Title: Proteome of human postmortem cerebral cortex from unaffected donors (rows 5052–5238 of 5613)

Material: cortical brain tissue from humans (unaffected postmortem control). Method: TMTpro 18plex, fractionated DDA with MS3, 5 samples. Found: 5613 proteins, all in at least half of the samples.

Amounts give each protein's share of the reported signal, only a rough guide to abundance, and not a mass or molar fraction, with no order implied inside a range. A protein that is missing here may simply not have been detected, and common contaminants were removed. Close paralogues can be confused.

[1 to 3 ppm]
* ABCA5
* ABCA8
* ABCF3
* ADORA1
* ARHGEF18
* ARHGEF4
* ARID1A
* ARID1B
* ARL6IP4
* ASCC3
* ATG13
* ATP2A3
* B3GAT3/ZBTB32/LZTS2/…
* BEGAIN
* BIRC2
* C17orf75
* C1QTNF4
* C3orf33
* CALCOCO2
* CBLN2/CBLN1
* CCDC12
* CD14
* CD74
* CDH5
* CELSR2
* CEP350
* CLIC2
* CLMN
* COG4
* COMMD6
* DAGLB
* DENND11
* DHCR24
* DHX38
* DPH5
* DPP8
* ENTPD1
* EPG5
* FABP6
* FADD
* FAM114A1
* FAM185A
* FAM89B
* FASTKD2
* FBP1
* FBXO21
* FBXO44
* FBXO6
* FCGBP
* FHIP1B
* FLYWCH2
* FRYL
* GATC
* GOLGA5
* GPAT4
* GPRIN3
* GPT2
* GSTM4
* HARS2
* HCN4
* HIGD2A
* HLA-DRA
* IFI35
* IFIT2
* IGLV8-61
* IL1RAPL1
* ITGA5
* ITGB4
* JCHAIN
* KANK3
* KCMF1
* KCNQ5
* KLHL3
* KLKB1
* KNTC1
* LCLAT1
* LEMD3
* LMBRD1
* LRCH2
* LRFN1
* LRFN2
* LRFN5
* LRIG1
* LUC7L
* MAPK11
* MARS2
* MCC
* MERTK
* MFAP2
* MIGA1
* MLANA
* MRE11
* MRPL23
* MRPL27
* MRRF
* MSTO1
* MTA1
* MTHFD2L
* NCKAP1L
* NEURL4
* NF2
* NFIA
* NKIRAS2
* NR2C2AP
* NRBF2
* NUP107
* NUP205
* OSTM1
* P4HA1
* PALS1
* PARN
* PARVB
* PAWR
* PDCD4
* PDE4DIP
* PDZD2
* PEX5
* PGGT1B
* PHF20L1
* PHKA2
* PHYH
* PLCG2
* PLEKHM2
* PLSCR3
* PNCK
* PNMA1
* POLR2A
* PPIP5K2
* PPP1R3F
* PPP2R2B
* PPP4R2
* PRPF4
* PRPH
* PWP1
* RABEP2
* RELA
* RETREG1
* RETSAT
* RNF213
* RNF7
* RPAP1
* RPS6KA5
* RSRC2
* RTKN
* SCAF4
* SDK2
* SEC23B
* SEC61A1/SEC61A2
* SEC61G
* SELENOO
* SLC25A14
* SLC4A3
* SLC6A12
* SMPD1
* SNAPIN
* SNRNP27
* SOD3
* SORCS1
* SOX9/SOX8
* SSTR2
* SURF1
* TAC1
* TAP1
* TATDN3
* TCAF1
* TESPA1
* TFE3
* TPK1
* TRIOBP
* TRPV2
* TSPAN15
* TSR2
* TTC5
* TUB
* TUBGCP2
* TXNL4A
* UBASH3B
* UBE2J1
* UBE2L6
* UBE4B
* UBXN7
* UEVLD
* UNK
* VKORC1
* XIAP
* XRCC4
* ZNF428